# Organelle map of proteins in human MRC-5 fibroblasts 72 hours after cytomegalovirus infection (rows 1–288 of 1444)

Three days after human cytomegalovirus infection, MRC-5 human fetal lung fibroblasts were homogenized and their organelles separated by centrifugation. Each protein was given the compartment of the marker proteins it co-fractionated with. By this stage the virus is replicating its genome and reorganizing host secretory membranes into a cytoplasmic assembly compartment.

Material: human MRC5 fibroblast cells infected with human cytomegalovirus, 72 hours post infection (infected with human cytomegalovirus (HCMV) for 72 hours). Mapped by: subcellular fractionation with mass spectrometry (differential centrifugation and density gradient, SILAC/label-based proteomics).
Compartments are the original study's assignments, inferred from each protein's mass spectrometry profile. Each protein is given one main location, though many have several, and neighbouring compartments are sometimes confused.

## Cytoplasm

| gene | protein | note |
| --- | --- | --- |
| ACTG1 | Actin, cytoplasmic 2 |  |
| ACTR1A | Alpha-centractin |  |
| ACTR2 | Actin-related protein 2 |  |
| ACTR3 | Actin-related protein 3 |  |
| AHCYL1 | S-adenosylhomocysteine hydrolase-like protein 1 |  |
| AHNAK | Neuroblast differentiation-associated protein AHNAK | UniProt's location: nucleus |
| ALDOA | Fructose-bisphosphate aldolase A |  |
| ANXA1 | Annexin A1 |  |
| ANXA2 | Annexin A2 | UniProt's location: secreted and extracellular space |
| ANXA5 | Annexin A5 |  |
| ANXA6 | Annexin A6 |  |
| ARF1 | ADP-ribosylation factor 1 | UniProt's location: Golgi and synapse |
| ARHGDIA | Rho GDP-dissociation inhibitor 1 |  |
| ARL3 | ADP-ribosylation factor-like protein 3 |  |
| ARPC1A | Actin-related protein 2/3 complex subunit 1A |  |
| ARPC2 | Actin-related protein 2/3 complex subunit 2 |  |
| ARPC3 | Actin-related protein 2/3 complex subunit 3 |  |
| CAB39 | Calcium-binding protein 39 |  |
| CAPN1 | Calpain-1 catalytic subunit |  |
| CAPN2 | Calpain-2 catalytic subunit |  |
| CAPZA1 | F-actin-capping protein subunit alpha-1 |  |
| CCNYL1 | Cyclin-Y-like protein 1 | UniProt's location: cell membrane |
| CCT5 | T-complex protein 1 subunit epsilon |  |
| CCT6A | T-complex protein 1 subunit zeta |  |
| CCT8 | T-complex protein 1 subunit theta |  |
| CD248 | Endosialin | UniProt's location: membrane |
| CD44 | CD44 antigen | UniProt's location: cell membrane and cell projection |
| CD99 | CD99 antigen | UniProt's location: membrane |
| CDK5RAP3 | CDK5 regulatory subunit-associated protein 3 |  |
| CFL1 | Cofilin-1 |  |
| CKB | Creatine kinase B-type |  |
| CLIC1 | Chloride intracellular channel protein 1 |  |
| CLIC4 | Chloride intracellular channel protein 4 |  |
| CLMP | CXADR-like membrane protein | UniProt's location: cell junction and tight junction |
| CNN1 | Calponin-1 |  |
| CNN2 | Calponin-2 |  |
| CNN3 | Calponin-3 |  |
| CORO1B | Coronin-1B |  |
| CRIP2 | Cysteine-rich protein 2 |  |
| CROCC | Rootletin |  |
| CSRP1 | Cysteine and glycine-rich protein 1 | UniProt's location: nucleus |
| CSRP2 | Cysteine and glycine-rich protein 2 | UniProt's location: nucleus |
| CSTB | Cystatin-B |  |
| CTTN | Src substrate cortactin |  |
| DBN1 | Drebrin |  |
| DSTN | Destrin |  |
| EDIL3 | EGF-like repeat and discoidin I-like domain-containing protein 3 | UniProt's location: secreted |
| EEA1 | Early endosome antigen 1 |  |
| EFHD2 | EF-hand domain-containing protein D2 | UniProt's location: membrane raft |
| EHD1 | EH domain-containing protein 1 | UniProt's location: recycling endosome membrane and early endosome membrane |
| EHD2 | EH domain-containing protein 2 |  |
| EHD4 | EH domain-containing protein 4 | UniProt's location: early endosome membrane and recycling endosome membrane |
| ELOB | Elongin-B | UniProt's location: nucleus |
| ENO2 | Gamma-enolase |  |
| EPHB2 | Ephrin type-B receptor 2 | UniProt's location: cell membrane and cell projection |
| ESD | S-formylglutathione hydrolase |  |
| EXOC2 | Exocyst complex component 2 | UniProt's location: midbody and midbody ring |
| EXOC4 | Exocyst complex component 4 |  |
| EXOC8 | Exocyst complex component 8 |  |
| EZR | Ezrin |  |
| FERMT2 | Fermitin family homolog 2 |  |
| FSCN1 | Fascin |  |
| GAPDH | Glyceraldehyde-3-phosphate dehydrogenase |  |
| GDI2 | Rab GDP dissociation inhibitor beta |  |
| GIPC1 | PDZ domain-containing protein GIPC1 |  |
| GPI | Glucose-6-phosphate isomerase |  |
| GSTP1 | Glutathione S-transferase P |  |
| HSP90AA1 | Heat shock protein HSP 90-alpha |  |
| HSP90AB1 | Heat shock protein HSP 90-beta |  |
| HSPA1A | Heat shock 70 kDa protein 1A |  |
| HSPA4 | Heat shock 70 kDa protein 4 |  |
| IDH1 | Isocitrate dehydrogenase [NADP] cytoplasmic |  |
| ILK | Scaffold protein ILK |  |
| IQGAP1 | Ras GTPase-activating-like protein IQGAP1 |  |
| KTN1 | Kinectin | UniProt's location: endoplasmic reticulum |
| LAMTOR2 | Ragulator complex protein LAMTOR2 | UniProt's location: late endosome membrane and lysosome |
| LASP1 | LIM and SH3 domain protein 1 |  |
| LGALS1 | Galectin-1 |  |
| LIMA1 | LIM domain and actin-binding protein 1 |  |
| LIMS1 | LIM and senescent cell antigen-like-containing domain protein 1 | UniProt's location: cell junction and focal adhesion |
| LMO7 | LIM domain only protein 7 |  |
| LYN | Tyrosine-protein kinase Lyn |  |
| MAPK1 | Mitogen-activated protein kinase 1 |  |
| MSN | Moesin |  |
| MT1X | Metallothionein-1X |  |
| MX1 | Interferon-induced GTP-binding protein Mx1 |  |
| MYO1C | Unconventional myosin-Ic |  |
| MYO6 | Unconventional myosin-VI |  |
| NAMPT | Nicotinamide phosphoribosyltransferase |  |
| NAPA | Alpha-soluble NSF attachment protein | UniProt's location: cell membrane |
| NCKAP1 | Nck-associated protein 1 | UniProt's location: cell membrane and cell projection |
| NHERF1 | Na(+)/H(+) exchange regulatory cofactor NHE-RF1 |  |
| NIBAN2 | Protein Niban 2 |  |
| NOMO1 | BOS complex subunit NOMO1 | UniProt's location: endoplasmic reticulum |
| NSF | Vesicle-fusing ATPase |  |
| NUMB | Protein numb homolog | UniProt's location: cell membrane and endosome membrane |
| OSBPL3 | Oxysterol-binding protein-related protein 3 |  |
| OSBPL8 | Oxysterol-binding protein-related protein 8 | UniProt's location: endoplasmic reticulum and nucleus |
| PALM | Paralemmin-1 | UniProt's location: cell membrane and cell projection |
| PALM2AKAP2 | PALM2-AKAP2 fusion protein | UniProt's location: apical cell membrane |
| PARVA | Alpha-parvin |  |
| PDLIM1 | PDZ and LIM domain protein 1 |  |
| PFN1 | Profilin-1 |  |
| PFN2 | Profilin-2 |  |
| PGAM1 | Phosphoglycerate mutase 1 |  |
| PGD | 6-phosphogluconate dehydrogenase, decarboxylating |  |
| PGK1 | Phosphoglycerate kinase 1 |  |
| PIP4K2A | Phosphatidylinositol 5-phosphate 4-kinase type-2 alpha |  |
| PKM | Pyruvate kinase PKM |  |
| PKN2 | Serine/threonine-protein kinase N2 |  |
| PPP1CA | Serine/threonine-protein phosphatase PP1-alpha catalytic subunit |  |
| PPP1R18 | Phostensin |  |
| PRDX1 | Peroxiredoxin-1 |  |
| PRDX2 | Peroxiredoxin-2 |  |
| PRDX6 | Peroxiredoxin-6 |  |
| PRKAR1A | cAMP-dependent protein kinase type I-alpha regulatory subunit | UniProt's location: cell membrane |
| PSMA1 | Proteasome subunit alpha type-1 |  |
| PSMA4 | Proteasome subunit alpha type-4 |  |
| PTPN1 | Tyrosine-protein phosphatase non-receptor type 1 | UniProt's location: endoplasmic reticulum |
| RAB13 | Ras-related protein Rab-13 |  |
| RAB23 | Ras-related protein Rab-23 |  |
| RAB34 | Ras-related protein Rab-34 |  |
| RAB3A | Ras-related protein Rab-3A |  |
| RABGEF1 | Rab5 GDP/GTP exchange factor |  |
| RANBP1 | Ran-specific GTPase-activating protein |  |
| RDX | Radixin |  |
| RHOC | Rho-related GTP-binding protein RhoC | UniProt's location: cell membrane and cleavage furrow |
| RHOG | Rho-related GTP-binding protein RhoG | UniProt's location: cell membrane |
| RPGRIP1 | X-linked retinitis pigmentosa GTPase regulator-interacting protein 1 | UniProt's location: cell projection and cilium |
| RPL19 | Large ribosomal subunit protein eL19 |  |
| RPL23A | Large ribosomal subunit protein uL23 |  |
| RPL24 | Large ribosomal subunit protein eL24 |  |
| RPS19 | Small ribosomal subunit protein eS19 |  |
| RPS28 | Small ribosomal subunit protein eS28 |  |
| RRAGA | Ras-related GTP-binding protein A |  |
| RRAGC | Ras-related GTP-binding protein C |  |
| RSU1 | Ras suppressor protein 1 |  |
| S100A10 | Protein S100-A10 |  |
| S100A11 | Protein S100-A11 |  |
| S100A6 | Protein S100-A6 |  |
| SCFD1 | Sec1 family domain-containing protein 1 |  |
| SEC22B | Vesicle-trafficking protein SEC22b | UniProt's location: endoplasmic reticulum and Golgi |
| SERBP1 | SERPINE1 mRNA-binding protein 1 |  |
| SFN | 14-3-3 protein sigma |  |
| SLC7A5 | Large neutral amino acids transporter small subunit 1 | UniProt's location: apical cell membrane and cell membrane |
| SNAP29 | Synaptosomal-associated protein 29 |  |
| ST13 | Hsc70-interacting protein |  |
| STIP1 | Stress-induced-phosphoprotein 1 |  |
| TAGLN | Transgelin |  |
| TAGLN2 | Transgelin-2 |  |
| TALDO1 | Transaldolase |  |
| TBC1D10A | TBC1 domain family member 10A | UniProt's location: cell projection and microvillus |
| TKT | Transketolase |  |
| TMCO1 | Calcium load-activated calcium channel | UniProt's location: endoplasmic reticulum and Golgi |
| TNKS1BP1 | 182 kDa tankyrase-1-binding protein |  |
| TPM3 | Tropomyosin alpha-3 chain |  |
| TPM4 | Tropomyosin alpha-4 chain |  |
| TRIM21 | E3 ubiquitin-protein ligase TRIM21 |  |
| TRIM23 | E3 ubiquitin-protein ligase TRIM23 |  |
| TRIOBP | TRIO and F-actin-binding protein |  |
| TWF1 | Twinfilin-1 |  |
| TWF2 | Twinfilin-2 |  |
| UBE2M | NEDD8-conjugating enzyme Ubc12 |  |
| UBE2N | Ubiquitin-conjugating enzyme E2 N |  |
| UFL1 | E3 UFM1-protein ligase 1 |  |
| VAPB | Vesicle-associated membrane protein-associated protein B/C | UniProt's location: endoplasmic reticulum |
| VASP | Vasodilator-stimulated phosphoprotein |  |
| VAT1 | Synaptic vesicle membrane protein VAT-1 homolog |  |
| VIM | Vimentin |  |
| VPS29 | Vacuolar protein sorting-associated protein 29 |  |
| WDFY1 | WD repeat and FYVE domain-containing protein 1 | UniProt's location: early endosome |
| WDR1 | WD repeat-containing protein 1 |  |
| YWHAB | 14-3-3 protein beta/alpha |  |
| YWHAE | 14-3-3 protein epsilon |  |
| YWHAG | 14-3-3 protein gamma |  |
| YWHAH | 14-3-3 protein eta |  |
| YWHAQ | 14-3-3 protein theta |  |
| YWHAZ | 14-3-3 protein zeta/delta |  |
| ZDHHC5 | Palmitoyltransferase ZDHHC5 | UniProt's location: cell membrane and synapse |
| ZYX | Zyxin |  |

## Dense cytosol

| gene | description | note |
| --- | --- | --- |
| AARS1 | Alanine--tRNA ligase, cytoplasmic |  |
| ABCE1 | ATP-binding cassette sub-family E member 1 |  |
| ACLY | ATP-citrate synthase |  |
| ACTC1 | Actin, alpha cardiac muscle 1 |  |
| ADH5 | Alcohol dehydrogenase class-3 |  |
| ADK | Adenosine kinase |  |
| AHCY | Adenosylhomocysteinase |  |
| AHSA1 | Activator of 90 kDa heat shock protein ATPase homolog 1 |  |
| AIMP2 | Aminoacyl tRNA synthase complex-interacting multifunctional protein 2 |  |
| AK1 | Adenylate kinase isoenzyme 1 |  |
| AKR1C2 | Aldo-keto reductase family 1 member C2 |  |
| ANXA11 | Annexin A11 |  |
| ANXA7 | Annexin A7 |  |
| APRT | Adenine phosphoribosyltransferase |  |
| ARF4 | ADP-ribosylation factor 4 | UniProt's location: Golgi and membrane |
| ARHGAP1 | Rho GTPase-activating protein 1 |  |
| ARL1 | ADP-ribosylation factor-like protein 1 | UniProt's location: Golgi and membrane |
| ATIC | Bifunctional purine biosynthesis protein ATIC |  |
| BLVRA | Biliverdin reductase A |  |
| BOLA2 | BolA-like protein 2 |  |
| BZW1 | eIF5-mimic protein 2 |  |
| CAPNS1 | Calpain small subunit 1 |  |
| CARHSP1 | Calcium-regulated heat-stable protein 1 |  |
| CCT2 | T-complex protein 1 subunit beta |  |
| CCT3 | T-complex protein 1 subunit gamma |  |
| CCT4 | T-complex protein 1 subunit delta |  |
| CMPK1 | UMP-CMP kinase |  |
| COPA | Coatomer subunit alpha |  |
| COPB1 | Coatomer subunit beta |  |
| COPB2 | Coatomer subunit beta' |  |
| CPNE3 | Copine-3 |  |
| CSDE1 | Cold shock domain-containing protein E1 |  |
| CSNK2A1 | Casein kinase II subunit alpha | UniProt's location: nucleus |
| CSNK2B | Casein kinase II subunit beta | UniProt's location: nucleus |
| DARS1 | Aspartate--tRNA ligase, cytoplasmic |  |
| DNAJC7 | DnaJ homolog subfamily C member 7 |  |
| DNM2 | Dynamin-2 |  |
| DOHH | Deoxyhypusine hydroxylase |  |
| DPYSL2 | Dihydropyrimidinase-related protein 2 |  |
| DYNC1H1 | Cytoplasmic dynein 1 heavy chain 1 |  |
| EEF1A1 | Elongation factor 1-alpha 1 |  |
| EEF1G | Elongation factor 1-gamma |  |
| EEF2 | Elongation factor 2 |  |
| EIF2S1 | Eukaryotic translation initiation factor 2 subunit 1 |  |
| EIF2S2 | Eukaryotic translation initiation factor 2 subunit 2 |  |
| EIF3B | Eukaryotic translation initiation factor 3 subunit B |  |
| EIF3D | Eukaryotic translation initiation factor 3 subunit D |  |
| EIF3E | Eukaryotic translation initiation factor 3 subunit E |  |
| EIF3M | Eukaryotic translation initiation factor 3 subunit M |  |
| EIF4G1 | Eukaryotic translation initiation factor 4 gamma 1 |  |
| EIF5A | Eukaryotic translation initiation factor 5A-1 |  |
| EIF5B | Eukaryotic translation initiation factor 5B |  |
| EIF6 | Eukaryotic translation initiation factor 6 |  |
| ELOC | Elongin-C | UniProt's location: nucleus |
| EPRS1 | Bifunctional glutamate/proline--tRNA ligase |  |
| FARSB | Phenylalanine--tRNA ligase beta subunit |  |
| FASN | Fatty acid synthase |  |
| FHL2 | Four and a half LIM domains protein 2 |  |
| G6PD | Glucose-6-phosphate 1-dehydrogenase |  |
| GALK1 | Galactokinase |  |
| GART | Trifunctional purine biosynthetic protein adenosine-3 |  |
| GBE1 | 1,4-alpha-glucan-branching enzyme |  |
| GCN1 | Stalled ribosome sensor GCN1 |  |
| GET3 | ATPase GET3 |  |
| GFPT1 | Glutamine--fructose-6-phosphate aminotransferase [isomerizing] 1 |  |
| GPSM1 | G-protein-signaling modulator 1 |  |
| GSPT1 | Eukaryotic peptide chain release factor GTP-binding subunit ERF3A |  |
| HK2 | Hexokinase-2 |  |
| HSPB1 | Heat shock protein beta-1 |  |
| HSPH1 | Heat shock protein 105 kDa |  |
| IARS1 | Isoleucine--tRNA ligase, cytoplasmic |  |
| IFIT1 | Antiviral innate immune response effector IFIT1 |  |
| IFIT2 | Interferon-induced protein with tetratricopeptide repeats 2 |  |
| IFIT3 | Interferon-induced protein with tetratricopeptide repeats 3 |  |
| IGF2BP2 | Insulin-like growth factor 2 mRNA-binding protein 2 |  |
| IGFBP5 | Insulin-like growth factor-binding protein 5 |  |
| IMPDH2 | Inosine-5'-monophosphate dehydrogenase 2 |  |
| IPO7 | Importin-7 |  |
| ISG15 | Ubiquitin-like protein ISG15 |  |
| KIF5B | Kinesin-1 heavy chain |  |
| KLC1 | Kinesin light chain 1 |  |
| KPNA2 | Importin subunit alpha-1 |  |
| LARS1 | Leucine--tRNA ligase, cytoplasmic |  |
| MAP2K1 | Dual specificity mitogen-activated protein kinase kinase 1 |  |
| MAP2K2 | Dual specificity mitogen-activated protein kinase kinase 2 |  |
| MAP4 | Microtubule-associated protein 4 |  |
| MAT2A | S-adenosylmethionine synthase isoform type-2 |  |
| MMS19 | MMS19 nucleotide excision repair protein homolog |  |
| MVP | Major vault protein |  |
| MYLK | Myosin light chain kinase, smooth muscle |  |
| NAA15 | N-alpha-acetyltransferase 15, NatA auxiliary subunit |  |
| NAGK | N-acetyl-D-glucosamine kinase |  |
| NQO1 | NAD(P)H dehydrogenase [quinone] 1 |  |
| NUDT2 | Bis(5'-nucleosyl)-tetraphosphatase [asymmetrical] |  |
| PABPC1 | Polyadenylate-binding protein 1 |  |
| PALLD | Palladin |  |
| PARP4 | Protein mono-ADP-ribosyltransferase PARP4 |  |
| PCBP1 | Poly(rC)-binding protein 1 |  |
| PDE5A | cGMP-specific 3',5'-cyclic phosphodiesterase |  |
| PDLIM5 | PDZ and LIM domain protein 5 |  |
| PDLIM7 | PDZ and LIM domain protein 7 |  |
| PEA15 | Astrocytic phosphoprotein PEA-15 |  |
| PELO | Protein pelota homolog |  |
| PFKL | ATP-dependent 6-phosphofructokinase, liver type |  |
| PFKP | ATP-dependent 6-phosphofructokinase, platelet type |  |
| PHGDH | D-3-phosphoglycerate dehydrogenase |  |
| PLAT | Tissue-type plasminogen activator | UniProt's location: secreted and extracellular space |
| PPP1CB | Serine/threonine-protein phosphatase PP1-beta catalytic subunit |  |

Catalase, the peroxisomal importer component PEX14 and acyl-CoA oxidase 3 define a peroxisome class. The ER class holds calnexin, glucosidase I (MOGS) and signal peptidase, all core ER proteins. Because assignments depend on co-sedimentation, infection-driven membrane remodelling may shift some proteins between neighbouring classes.